PC O-14:1_22:4

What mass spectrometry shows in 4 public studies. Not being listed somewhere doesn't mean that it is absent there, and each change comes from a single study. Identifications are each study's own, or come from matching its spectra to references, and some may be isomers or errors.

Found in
• superior frontal grey matter (Homo sapiens) [1 study]
• superior frontal white matter (Homo sapiens) [1 study]
• superior parietal grey matter (Homo sapiens) [1 study]
• superior parietal white matter (Homo sapiens) [1 study]
• MIA PaCa-2 cells (Homo sapiens) [1 study]
• blood (Homo sapiens) [1 study]
• bone marrow-derived macrophages (Mus musculus) [1 study]